**RPL24 – Large ribosomal subunit protein eL24 in Oryctolagus cuniculus**

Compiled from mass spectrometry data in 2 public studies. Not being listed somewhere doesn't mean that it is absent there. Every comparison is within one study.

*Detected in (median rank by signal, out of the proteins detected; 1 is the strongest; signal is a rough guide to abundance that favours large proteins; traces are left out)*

- liver (Oryctolagus cuniculus with Rabbit haemorrhagic disease virus) [no. 100 of 1200 (1 study)]
- liver [no. 130 of 1100 (1 study)]
- heart left ventricle [no. 880 of 4300 (1 study)]